Title: Mus musculus Dok6 – Docking protein 6 [Q2MHE5]

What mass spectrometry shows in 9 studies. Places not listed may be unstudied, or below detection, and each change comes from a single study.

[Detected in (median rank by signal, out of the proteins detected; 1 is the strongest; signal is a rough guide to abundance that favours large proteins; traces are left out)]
- primary neurons [rank 3600 of 9200 (1 study)]
- hippocampus [rank 4800 of 7300 (3 studies, 3200 to 5400)]
- cerebral cortex [rank 5600 of 8600 (1 study)]
- brain [rank 6100 of 9400 (1 study)]

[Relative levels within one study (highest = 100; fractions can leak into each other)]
- hippocampus 100, frontal cortex 81, septum 53, olfactory bulb 52, down to cerebellum 24

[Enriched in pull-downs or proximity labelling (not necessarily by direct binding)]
- streptavidin pull-downs of biotinylated proteins from mouse cortical neurons; PSD95 turboID vs cytosolic turboID: 10× (n=2)
- streptavidin pull-downs of biotinylated proteins from mouse cortical neurons; PSD95 turboID vs no turboID: quantified only in PSD95 turboID (n=2)
- biotin-phenol proximity-labeled streptavidin pull-downs from AAV-infected primary mouse cortical neurons; APEX2-CDK3 proximity labeling vs control AAV: 4.1× (n=3)
- biotinylated proteins captured from hippocampal CA1 pyramidal neurons of mice; PSD95 intrabody-TurboID vs control TurboID, wild-type mice, 1 month: 11× (n=4)
- biotinylated proteins captured from hippocampal CA1 pyramidal neurons of mice; PSD95 intrabody-TurboID vs control TurboID, AppNL-G-F mice, 1 month: 7.7× (n=4)
- biotinylated proteins captured from hippocampal CA1 pyramidal neurons of mice; PSD95 intrabody-TurboID vs control TurboID, wild-type mice, 6 months: 7.5× (n=4)
- biotinylated proteins captured from hippocampal CA1 pyramidal neurons of mice; PSD95 intrabody-TurboID vs control TurboID, AppNL-G-F mice, 6 months: 7.8× (n=4); this study has 3 more such comparisons
- streptavidin pull-downs from somatosensory cortex of Tlx3-Cre mice (layer 5 IT neurons); PSD-targeted TurboID vs no TurboID: quantified only in Tlx3 PSD (n=2)
- streptavidin pull-downs from somatosensory cortex of Sim1-Cre mice (layer 5 PT neurons); PSD-targeted TurboID vs no TurboID: quantified only in Sim1 PSD (n=2)
- streptavidin pull-downs from somatosensory cortex of Sim1-Cre mice (layer 5 PT neurons); PSD-targeted TurboID vs cytoplasmic TurboID: quantified only in Sim1 PSD (n=3)

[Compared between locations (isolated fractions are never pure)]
- Mus musculus; cerebellum vs frontal cortex: 3× lower (n=8)

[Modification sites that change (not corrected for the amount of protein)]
- S277 phosphorylation (Q2MHE5): cortex of 4-6 week-old mice; TrkC D240A;D242A knock-in vs wild type: 1.8× lower (n=4)